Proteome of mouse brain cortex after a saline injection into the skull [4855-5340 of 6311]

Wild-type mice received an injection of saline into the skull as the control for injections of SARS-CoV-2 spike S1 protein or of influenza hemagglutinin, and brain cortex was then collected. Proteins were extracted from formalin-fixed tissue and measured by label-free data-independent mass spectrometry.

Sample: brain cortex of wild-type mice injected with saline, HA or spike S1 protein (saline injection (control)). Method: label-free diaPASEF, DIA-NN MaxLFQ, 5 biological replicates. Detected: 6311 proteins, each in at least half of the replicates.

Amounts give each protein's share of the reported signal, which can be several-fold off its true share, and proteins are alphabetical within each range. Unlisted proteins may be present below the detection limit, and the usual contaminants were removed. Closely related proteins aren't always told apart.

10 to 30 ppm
RIKEN cDNA 2310061I04 gene (2310061I04Rik); Protein AATF (Aatf); Serine/threonine-protein kinase LMTK1 (Aatk); ATP-binding cassette sub-family A member 7 (Abca7); ATP-binding cassette sub-family F member 3 (Abcf3); Alpha/beta hydrolase domain-containing protein 17B (Abhd17b); Alpha/beta hydrolase domain-containing protein 17C (Abhd17c); Angiotensin-converting enzyme (Ace); Peroxisomal acyl-coenzyme A oxidase 1 (Acox1); ADP-dependent glucokinase (Adpgk).
AF4/FMR2 family member 4 (Aff4); Protein argonaute-4 (Ago4/Ago2/Ago1); Protein ELYS (Ahctf1); Activator of 90 kDa heat shock protein ATPase homolog 2 (Ahsa2); Alpha-2-HS-glycoprotein (Ahsg); Allograft inflammatory factor 1-like (Aif1l); Aminoacyl tRNA synthase complex-interacting multifunctional protein 2 (Aimp2); Aldo-keto reductase family 1, member B10 (aldose reductase) (Akr1b10); Retinal dehydrogenase 2 (Aldh1a2); AMP deaminase 3 (Ampd3).
Ankyrin repeat domain-containing protein 40 (Ankrd40); Ankyrin repeat domain-containing protein 49 (Ankrd49); Ankyrin repeat domain 50 (Ankrd50); Amyloid-beta A4 precursor protein-binding family A member 2 (Apba2); Apolipoprotein A-IV (Apoa4); Apolipoprotein C-I (Apoc1); MICOS complex subunit Mic27 (Apool); Rho guanine nucleotide exchange factor 28 (Arhgef28); Rho guanine nucleotide exchange factor 4 (Arhgef4); Rho guanine nucleotide exchange factor 40 (Arhgef40).
E3 ubiquitin-protein ligase ARIH2 (Arih2); ADP-ribosylation factor-like protein 6-interacting protein 4 (Arl6ip4); Armadillo repeat-containing, X-linked 4 (Armcx4); cAMP-regulated phosphoprotein 19 (Arpp19); Set1/Ash2 histone methyltransferase complex subunit ASH2 (Ash2l); Argininosuccinate lyase (Asl); Cysteine protease ATG4C (Atg4c); Axin-1 (Axin1); RIKEN cDNA B630019K06 gene (B630019K06Rik); Biogenesis of lysosome-related organelles complex 1 subunit 5 (Bloc1s5).
Bromodomain PHD finger transcription factor (Bptf); BRCA1-associated protein (Brap); B-TFIID TATA-box-binding protein-associated factor 1 (Btaf1); Guanine nucleotide exchange factor C9orf72 homolog (C9orf72); Carbonic anhydrase-related protein 11 (Ca11); Carbonic anhydrase 7 (Ca7); CDK5 and ABL1 enzyme substrate 1 (Cables1); Voltage-dependent L-type calcium channel subunit beta-2 (Cacnb2); Calpain-1 catalytic subunit (Capn1); Coiled-coil domain-containing protein 186 (Ccdc186).
Coiled-coil domain-containing protein 25 (Ccdc25); Coiled-coil domain-containing protein 97 (Ccdc97); Serine-rich coiled-coil domain-containing protein 1 (Ccser1); Vacuolar fusion protein CCZ1 homolog (Ccz1); CD2-associated protein (Cd2ap); ADP-ribosyl cyclase/cyclic ADP-ribose hydrolase 1 (Cd38); Pre-mRNA-processing factor 17 (Cdc40); Cadherin-5 (Cdh5); Phosphatidate cytidylyltransferase 1 (Cds1); Centrosomal protein of 131 kDa (Cep131).
Centrosomal protein of 68 kDa (Cep68); Centrosomal protein of 97 kDa (Cep97); Cingulin-like protein 1 (Cgnl1); Chromodomain-helicase-DNA-binding protein 2 (Chd2); DNA helicase (Chd3); Chromatin target of PRMT1 protein (Chtop); CAP-Gly domain-containing linker protein 4 (Clip4); Putative lipid scramblase CLPTM1 (Clptm1); Citramalyl-CoA lyase, mitochondrial (Clybl); Metal transporter CNNM3 (Cnnm3).
CCR4-NOT transcription complex subunit 7 (Cnot7); Cytochrome c oxidase assembly factor 5 (Coa5); Conserved oligomeric Golgi complex subunit 6 (Cog6); COP9 signalosome complex subunit 7b (Cops7b); Cytochrome c oxidase copper chaperone (Cox17); Copine-8 (Cpne8); Serine/threonine-protein phosphatase CPPED1 (Cpped1); Cleavage and polyadenylation specificity factor subunit 2 (Cpsf2); Protein CREG1 (Creg1); Cysteine-rich PDZ-binding protein (Cript).
Cytokine receptor-like factor 3 (Crlf3); CREB-regulated transcription coactivator 3 (Crtc3); Casein kinase I isoform alpha (Csnk1a1); Cleavage stimulation factor subunit 3 (Cstf3); Cathepsin F (Ctsf); CWF19-like protein 1 (Cwf19l1); CXXC-type zinc finger protein 1 (Cxxc1); Cytochrome P450 (Cyp2d22); Disabled homolog 2 (Dab2); Aspartate--tRNA ligase, mitochondrial (Dars2).
DDB1- and CUL4-associated factor 1 (Dcaf1); Dephospho-CoA kinase domain-containing protein (Dcakd); Netrin receptor DCC (Dcc); Dynactin subunit 5 (Dctn5); Sphingolipid delta(4)-desaturase DES1 (Degs1); DENN domain-containing protein 10 (Dennd10); DENN domain-containing protein 4B (Dennd4b); DEP domain-containing mTOR-interacting protein (Deptor); DNA fragmentation factor subunit alpha (Dffa); ATP-dependent DNA/RNA helicase DHX36 (Dhx36).
Protein dispatched homolog 2 (Disp2); Dolichol kinase (Dolk); 2-(3-amino-3-carboxypropyl)histidine synthase subunit 2 (Dph2); Dual serine/threonine and tyrosine protein kinase (Dstyk); Dysbindin (Dtnbp1); E3 ubiquitin-protein ligase DZIP3 (Dzip3); Endothelin-converting enzyme 1 (Ece1); Enoyl-CoA hydratase domain-containing protein 2, mitochondrial (Echdc2); ER degradation-enhancing alpha-mannosidase-like protein 3 (Edem3); Selenocysteine-specific elongation factor (Eefsec).
Endonuclease/exonuclease/phosphatase family domain-containing protein 1 (Eepd1); EF-hand calcium-binding domain-containing protein 14 (Efcab14); Early growth response protein 3 (Egr3); Probable RNA-binding protein EIF1AD (Eif1ad); Endosome/lysosome-associated apoptosis and autophagy regulator family member 2 (Elapor2); ELMO domain-containing protein 1 (Elmod1); EMILIN-1 (Emilin1); Endonuclease G, mitochondrial (Endog); Enolase-phosphatase E1 (Enoph1); Glutamyl aminopeptidase (Enpep).
Ephrin type-A receptor 5 (Epha5); Ephrin type-B receptor 3 (Ephb3); Receptor tyrosine-protein kinase erbB-4 (Erbb4); Glutamate-rich protein 5 (Erich5); Eukaryotic peptide chain release factor subunit 1 (Etf1); Ecotropic viral integration site 5 protein (Evi5); Exosome complex component MTR3 (Exosc6); 40-kDa huntingtin-associated protein (F8a1); Acyl-CoA 6-desaturase (Fads2); Protein FAM110B (Fam110b).
Protein FAM131A (Fam131a); Protein FAM135B (Fam135b); Protein FAM222B (Fam222b); Protein FAM91A1 (Fam91a1); Family with sequence similarity 98, member C (Fam98c); Phenylalanine--tRNA ligase, mitochondrial (Fars2); rRNA 2'-O-methyltransferase fibrillarin (Fbl); Fibulin-5 (Fbln5); F-BAR and double SH3 domains protein 2 (Fchsd2); FHF complex subunit HOOK interacting protein 2A (Fhip2a).
Four and a half LIM domains protein 3 (Fhl3); Peptidyl-prolyl cis-trans isomerase FKBP5 (Fkbp5); Peptidyl-prolyl cis-trans isomerase FKBP9 (Fkbp9); Fibronectin (Fn1); Forkhead box protein O3 (Foxo3); Fibroblast growth factor receptor substrate 2 (Frs2); Fucose mutarotase (Fuom); GDP-fucose protein O-fucosyltransferase 4 (Fut11); UAP56-interacting factor (Fyttd1); GA-binding protein alpha chain (Gabpa).
Gamma-aminobutyric acid receptor subunit beta-2 (Gabrb2); N-acetylgalactosamine kinase (Galk2); N-acetylgalactosamine-6-sulfatase (Galns); Polypeptide N-acetylgalactosaminyltransferase 2 (Galnt2); Gigaxonin (Gan); GRB2-associated and regulator of MAPK protein (Garem1); GAS2-like protein 1 (Gas2l1); Non-lysosomal glucosylceramidase (Gba2); Glycerophosphodiester phosphodiesterase domain-containing protein 5 (Gdpd5); Gem-associated protein 5 (Gemin5).
Gem-associated protein 8 (Gemin8); Gap junction gamma-3 protein (Gjc3); Glycosyltransferase 8 domain-containing protein 1 (Glt8d1); Mannose-1-phosphate guanylyltransferase catalytic subunit beta (Gmppb); Golgi integral membrane protein 4 (Golim4); Golgi phosphoprotein 3 (Golph3); GRAM domain-containing protein 4 (Gramd4); Glutamate receptor ionotropic, kainate 2 (Grik2); Glutamate receptor ionotropic, kainate 5 (Grik5); G protein-coupled receptor kinase 6 (Grk6).
Metabotropic glutamate receptor 4 (Grm4); Progranulin (Grn); Glutathione S-transferase Mu 7 (Gstm7); Histone H1.1 (H1-1); Haloacid dehalogenase-like hydrolase domain-containing 5 (Hdhd5); Probable E3 ubiquitin-protein ligase HERC4 (Herc4); Biotin--protein ligase (Hlcs); Homeobox-containing protein 1 (Hmbox1); Hydroxymethylglutaryl-CoA synthase, mitochondrial (Hmgcs2); High mobility group nucleosome-binding domain-containing protein 5 (Hmgn5).
Homeodomain-only protein (Hopx); 3-keto-steroid reductase/17-beta-hydroxysteroid dehydrogenase 7 (Hsd17b7); Inactive hydroxysteroid dehydrogenase-like protein 1 (Hsdl1); Heat shock 70 kDa protein 1-like (Hspa1l); Protein HTATIP2 (Htatip2); IgE-binding protein (Iap); Intraflagellar transport protein 20 homolog (Ift20); Immunoglobulin superfamily member 11 (Igsf11); Inhibitor of nuclear factor kappa-B kinase subunit beta (Ikbkb); Inhibitor of growth protein 3 (Ing3).
Phosphatidylinositol 4,5-bisphosphate 5-phosphatase A (Inpp5j); Phosphatidylinositol 3,4,5-trisphosphate 5-phosphatase 2 (Inppl1); Inhibitory synaptic factor 1 (Insyn1); Inhibitory synaptic factor 2A (Insyn2a); Integrator complex subunit 3 (Ints3); Integrator complex subunit 5 (Ints5); Integrator complex subunit 6 (Ints6); Interferon regulatory factor 3 (Irf3); Protein jagunal homolog 1 (Jagn1); Tyrosine-protein kinase JAK1 (Jak1).
Voltage-gated potassium channel subunit beta-3 (Kcnab3); A-type potassium channel modulatory protein KCNIP1 (Kcnip1); ATP-sensitive inward rectifier potassium channel 11 (Kcnj11); Potassium channel tetramerisation domain-containing 17 (Kctd17); Uncharacterized protein KIAA0232 (Kiaa0232); Dyslexia-associated protein KIAA0319 homolog (Kiaa0319); Kinesin-like protein KIF21B (Kif21b); Mast/stem cell growth factor receptor Kit (Kit); Kelch-like protein 22 (Klhl22); KICSTOR complex protein kaptin (Kptn).
Kynurenine--oxoglutarate transaminase 3 (Kyat3); Ribosomal biogenesis protein LAS1L (Las1l); Low-density lipoprotein receptor (Ldlr); LEM domain-containing protein 2 (Lemd2); Lysophosphatidylcholine acyltransferase 1 (Lpcat1); Acyl-CoA:lysophosphatidylglycerol acyltransferase 1 (Lpgat1); Volume-regulated anion channel subunit LRRC8B (Lrrc8b); Latent-transforming growth factor beta-binding protein 4 (Ltbp4); Leucine zipper protein 2 (Luzp2); MAD2L1-binding protein (Mad2l1bp).
MAGE family member D2 (Maged2); Alpha-mannosidase 2C1 (Man2c1); Dual specificity mitogen-activated protein kinase kinase 7 (Map2k7); C-Jun-amino-terminal kinase-interacting protein 1 (Mapk8ip1); Target of rapamycin complex 2 subunit MAPKAP1 (Mapkap1); E3 ubiquitin-protein ligase MARCHF5 (Marchf5); Mitochondrial antiviral-signaling protein (Mavs); Malonyl-CoA-acyl carrier protein transacylase, mitochondrial (Mcat); Protein Mdm4 (Mdm4); Chromatin modification-related protein MEAF6 (Meaf6).
Mediator of RNA polymerase II transcription subunit 1 (Med1); Mediator of RNA polymerase II transcription subunit 22 (Med22); Mediator of RNA polymerase II transcription subunit 29 (Med29); Methyltransferase-like 7A1 (Mettl7a1); Lactadherin (Mfge8); MICAL-like protein 1 (Micall1); Mitochondrial dynamics protein MID51 (Mief1); Ubiquitin carboxyl-terminal hydrolase MINDY-1 (Mindy1); Multiple inositol polyphosphate phosphatase 1 (Minpp1); Muskelin (Mkln1).
Neprilysin (Mme); Matrix metalloproteinase-17 (Mmp17); MOB kinase activator 2 (Mob2); M-phase phosphoprotein 8 (Mphosph8); MORF4 family-associated protein 1 (Mrfap1); Small ribosomal subunit protein uS12m (Mrps12); Small ribosomal subunit protein uS15m (Mrps15); RNA-binding protein Musashi homolog 1 (Msi1); Methionine-R-sulfoxide reductase B3, mitochondrial (Msrb3); Metastasis-associated protein MTA3 (Mta3).
Transcription termination factor 2, mitochondrial (Mterf2); NADH-ubiquinone oxidoreductase chain 5 (Mtnd5); Poly(A) RNA polymerase, mitochondrial (Mtpap); Mitochondrial ubiquitin ligase activator of NFKB 1 (Mul1); Myosin-4 (Myh4/Myh1); Myosin-7B (Myh7b); Myosin light chain kinase, smooth muscle (Mylk); Mitotic-spindle organizing protein 2 (Mzt2); NGFI-A-binding protein 2 (Nab2); N-acyl-phosphatidylethanolamine-hydrolyzing phospholipase D (Napepld).
RNA cytidine acetyltransferase (Nat10); Neuroblastoma-amplified sequence (Nbas); Nuclear distribution protein nudE homolog 1 (Nde1); N-terminal EF-hand calcium-binding protein 3 (Necab3); Nectin-2 (Nectin2); Serine/threonine-protein kinase Nek1 (Nek1); Neuropilin and tolloid-like protein 2 (Neto2); Nuclear factor 1 A-type (Nfia); Transcriptional repressor NF-X1 (Nfx1); Neugrin (Ngrn).
Deaminated glutathione amidase (Nit1); NF-kappa-B inhibitor-interacting Ras-like protein 2 (Nkiras2); H/ACA ribonucleoprotein complex subunit 3 (Nop10); NOP protein chaperone 1 (Nopchap1); Neural proliferation differentiation and control protein 1 (Npdc1); Nuclear receptor-interacting protein 2 (Nrip2); Nuclear speckle splicing regulatory protein 1 (Nsrp1); Cytosolic Fe-S cluster assembly factor NUBP2 (Nubp2); NudC domain-containing protein 1 (Nudcd1); Nucleoporin NUP35 (Nup35).
Nucleoporin Nup43 (Nup43); Nuclear pore complex protein Nup50 (Nup50); Optineurin (Optn); tRNA N6-adenosine threonylcarbamoyltransferase (Osgep); OTU domain-containing protein 5 (Otud5); OTU domain-containing protein 7A (Otud7a); Bifunctional 3'-phosphoadenosine 5'-phosphosulfate synthase 1 (Papss1); Partitioning defective 3 homolog (Pard3); Partitioning defective 6 homolog alpha (Pard6a); Alpha-parvin (Parva).
Beta-parvin (Parvb); Poly(rC)-binding protein 3 (Pcbp3); Protocadherin alpha 12 (Pcdha12); Protocadherin beta-14 (Pcdhb14); Programmed cell death protein 4 (Pdcd4); Pyruvate dehydrogenase phosphatase regulatory subunit, mitochondrial (Pdpr); Sister chromatid cohesion protein PDS5 homolog A (Pds5a); Peroxisomal ATPase PEX1 (Pex1); Phagosome assembly factor 1 (Phaf1); PH domain leucine-rich repeat-containing protein phosphatase 2 (Phlpp2).
PHD and RING finger domain-containing protein 1 (Phrf1); Phosphatidylinositol 3-kinase catalytic subunit type 3 (Pik3c3); Peptidyl-prolyl cis-trans isomerase NIMA-interacting 4 (Pin4); Type 1 phosphatidylinositol 4,5-bisphosphate 4-phosphatase (Pip4p1); Homeobox protein PKNOX2 (Pknox2); Platelet-activating factor acetylhydrolase (Pla2g7); 1-phosphatidylinositol 4,5-bisphosphate phosphodiesterase delta-3 (Plcd3); Pleiotropic regulator 1 (Plrg1); Plastin-1 (Pls1); Plexin domain-containing protein 1 (Plxdc1).
Phosphomevalonate kinase (Pmvk); Paraneoplastic antigen-like protein 8A (Pnma8a); Polymerase delta-interacting protein 3 (Poldip3); DNA-directed RNA polymerase II subunit RPB1 (Polr2a); DNA-directed RNA polymerase II subunit RPB3 (Polr2c); POU domain, class 3, transcription factor 1 (Pou3f1/Pou3f2/Pou3f3); Amidophosphoribosyltransferase (Ppat); Peptidyl-prolyl cis-trans isomerase-like 3 (Ppil3); Inositol hexakisphosphate and diphosphoinositol-pentakisphosphate kinase 1 (Ppip5k1); Protoporphyrinogen oxidase (Ppox).
Nuclear inhibitor of protein phosphatase 1 (Ppp1r8); Serine/threonine-protein phosphatase 2A 65 kDa regulatory subunit A beta isoform (Ppp2r1b); Serine/threonine-protein phosphatase 4 regulatory subunit 1 (Ppp4r1); Serine/threonine-protein phosphatase 4 regulatory subunit 3A (Ppp4r3a); 5'-AMP-activated protein kinase subunit gamma-2 (Prkag2); Protein kinase C zeta type (Prkcz); PRKR-interacting protein 1 (Prkrip1); U4/U6 small nuclear ribonucleoprotein Prp31 (Prpf31); Pre-mRNA-processing factor 40 homolog B (Prpf40b); Protein prune homolog 2 (Prune2).
Protein prenyltransferase alpha subunit repeat-containing 1 (Ptar1); Inactive tyrosine-protein kinase 7 (Ptk7); Tyrosine-protein phosphatase non-receptor type 1 (Ptpn1); Receptor-type tyrosine-protein phosphatase R (Ptprr); Uncharacterized protein KIAA0930 homolog (Q3UE31); UPF0500 protein C1orf216 homolog (Q8BP99); Protein C1orf43 homolog (Q8R092); Protein Njmu-R1 (Q9CYI0); Mitochondrial protein C2orf69 homolog (Q9D9H8); Ras-related protein Rab-22A (Rab22a).
Ras-related protein Rab-33B (Rab33b); RAS p21 protein activator 1 (Rasa1); RanBP-type and C3HC4-type zinc finger-containing protein 1 (Rbck1); RNA-binding protein 12B-B (Rbm12b2/Rbm12b1); RNA-binding protein 7 (Rbm7); RNA-binding protein with multiple splicing (Rbpms); Receptor expression-enhancing protein 1 (Reep1); Repulsive guidance molecule A (Rgma); Rhophilin-2 (Rhpn2); E3 ubiquitin-protein ligase RING1 (Ring1).
Ribonuclease 4 (Rnase4); E3 ubiquitin-protein ligase RNF114 (Rnf114); E3 ubiquitin-protein ligase RNF123 (Rnf123); E3 ubiquitin-protein ligase RNF13 (Rnf13); E3 ubiquitin-protein ligase RNF146 (Rnf146); Large ribosomal subunit protein uL13 (Rpl13a); Ribosomal protein eL22-like 1 (Rpl22l1); Small ribosomal subunit protein eS24 (Rps24); Ribosomal protein S6 kinase alpha-2 (Rps6ka2); Ribosomal protein S6 kinase alpha-4 (Rps6ka4).
Ras-related GTP-binding protein B (Rragb); Ribosomal RNA processing protein 1 homolog A (Rrp1); Ribosomal L1 domain-containing protein 1 (Rsl1d1); RNA 3'-terminal phosphate cyclase (RtcA); Cxx1c protein (Rtl8c); AP-4 complex accessory subunit RUSC1 (Rusc1); Sphingosine 1-phosphate receptor 1 (S1pr1); Protein Smaug homolog 1 (Samd4a); Histone deacetylase complex subunit SAP30L (Sap30l); SR-related CTD-associated factor 11 (Scaf11).
SEC14-like protein 1 (Sec14l1); Septin-10 (Septin10); Histone-lysine N-methyltransferase SETD2 (Setd2); Histone-lysine N-methyltransferase SETDB1 (Setdb1); Seizure protein 6 (Sez6); Splicing factor, suppressor of white-apricot homolog (Sfswap); Sideroflexin-4 (Sfxn4); SH2 domain-containing protein 5 (Sh2d5); SH3 domain-binding protein 5-like (Sh3bp5l); SH2 domain-containing adapter protein D (Shd).
Leucine-rich repeat protein SHOC-2 (Shoc2); Paired amphipathic helix protein Sin3a (Sin3a); NAD-dependent protein deacetylase sirtuin-3 (Sirt3); Superkiller complex protein 3 (Skic3); Monocarboxylate transporter 1 (Slc16a1); Excitatory amino acid transporter 3 (Slc1a1); Mitochondrial coenzyme A transporter SLC25A42 (Slc25a42); Proton-coupled zinc antiporter SLC30A1 (Slc30a1); Sodium/calcium exchanger 3 (Slc8a3); Nonsense-mediated mRNA decay factor SMG5 (Smg5).
Telomerase-binding protein EST1A (Smg6); Small integral membrane protein 12 (Smim12); Small integral membrane protein 8 (Smim8); Cyclic GMP-AMP phosphodiesterase SMPDL3A (Smpdl3a); U2 small nuclear ribonucleoprotein B'' (Snrpb2); Small nuclear ribonucleoprotein F (Snrpf); Sorting nexin-24 (Snx24); Vinexin (Sorbs3); Transcription factor SOX-2 (Sox2); Transcription factor SOX-9 (Sox9).
Msx2-interacting protein (Spen); Spondin-1 (Spon1); Snf2-related CREBBP activator protein (Srcap); START domain-containing protein 10 (Stard10); Serine/threonine-protein kinase 4 (Stk4); Stomatin (Stom); STE20-related kinase adapter protein alpha (Strada); Syntaxin-binding protein 3 (Stxbp3); Syntaxin-binding protein 4 (Stxbp4); Sin3 histone deacetylase corepressor complex component SDS3 (Suds3).
SURP and G-patch domain-containing protein 1 (Sugp1); Transcription elongation factor SPT6 (Supt6h); Surfeit locus protein 4 (Surf4); Surfeit locus protein 6 (Surf6); Synaptic vesicle glycoprotein 2C (Sv2c); Synaptic vesicle 2-related protein (Svop); Switch-associated protein 70 (Swap70); Nesprin-2 (Syne2); Synaptotagmin-17 (Syt17); TGF-beta-activated kinase 1 and MAP3K7-binding protein 2 (Tab2).
Transcriptional adapter 3 (Tada3); Threonine--tRNA ligase, mitochondrial (Tars2); TBC1 domain family member 20 (Tbc1d20); TBC1 domain family member 22A (Tbc1d22a); TBC1 domain family member 23 (Tbc1d23); TBC1 domain family member 9B (Tbc1d9b); TBC domain-containing protein kinase-like protein (Tbck); Serine/threonine-protein kinase TBK1 (Tbk1); Transcription elongation factor A protein-like 1 (Tceal1); Tudor domain-containing protein 3 (Tdrd3).
Telomeric repeat-binding factor 2 (Terf2); Testis-expressed protein 10 (Tex10); Tuftelin-interacting protein 11 (Tfip11); Transforming growth factor-beta receptor-associated protein 1 (Tgfbrap1); THO complex subunit 2 (Thoc2); Complex I assembly factor TIMMDC1, mitochondrial (Timmdc1); Transmembrane emp24 domain-containing protein 1 (Tmed1); Transmembrane emp24 domain-containing protein 2 (Tmed2); Transmembrane protein 169 (Tmem169); Transmembrane protein 33 (Tmem33).
Transmembrane protein 51 (Tmem51); Tumor necrosis factor alpha-induced protein 8 (Tnfaip8); Tenascin-N (Tnn); Troponin T, fast skeletal muscle (Tnnt3); TOG array regulator of axonemal microtubules protein 1 (Togaram1); Torsin-1A-interacting protein 2 (Tor1aip2); TOX high mobility group box family member 4 (Tox4); EKC/KEOPS complex subunit Tprkb (Tprkb); Trafficking protein particle complex subunit 14 (Trappc14); E3 ubiquitin-protein ligase TRIM33 (Trim33).
E3 ubiquitin-protein ligase TRIM37 (Trim37); TSC22 domain family protein 4 (Tsc22d4); Tau-tubulin kinase 1 (Ttbk1); Tubby-related protein 4 (Tulp4); Thioredoxin reductase 2, mitochondrial (Txnrd2); Ubiquitin-associated and SH3 domain-containing protein B (Ubash3b); Ubiquitin-conjugating enzyme E2 E2 (Ube2e2); E3 ubiquitin-protein ligase UBR2 (Ubr2); E3 ubiquitin-protein ligase UBR5 (Ubr5); UHRF1 (ICBP90)-binding protein 1 (Uhrf1bp1).
Uridine 5'-monophosphate synthase (Umps); Protein unc-119 homolog A (Unc119); Protein unc-13 homolog C (Unc13c); Protein unc-79 homolog (Unc79); Upstream stimulatory factor 1 (Usf1); Ubiquitin carboxyl-terminal hydrolase 20 (Usp20); Ubiquitin-specific peptidase 35 (Usp35); Vacuolar protein sorting 13D (Vps13d); WASH complex subunit 3 (Washc3); WD repeat-containing protein 11 (Wdr11).
GATOR2 complex protein WDR24 (Wdr24); pre-mRNA 3' end processing protein WDR33 (Wdr33); WD repeat domain phosphoinositide-interacting protein 3 (Wdr45b); WD repeat-containing protein 54 (Wdr54); Protein WWC2 (Wwc2); E3 ubiquitin-protein ligase XIAP (Xiap); Zinc finger and BTB domain-containing 16 (Zbtb16); Zinc finger CCCH-type-containing 12B (Zc3h12b); Zinc finger CCCH domain-containing protein 14 (Zc3h14); Zinc finger RNA-binding protein 2 (Zfr2).
Zinc finger FYVE domain-containing protein 16 (Zfyve16); Zinc finger, MYND-type-containing 8 (Zmynd8); Zinc finger protein 704 (Znf704); Zinc-regulated GTPase metalloprotein activator 1 (Zng1); E3 ubiquitin-protein ligase ZNRF1 (Znrf1); E3 ubiquitin-protein ligase ZNRF2 (Znrf2).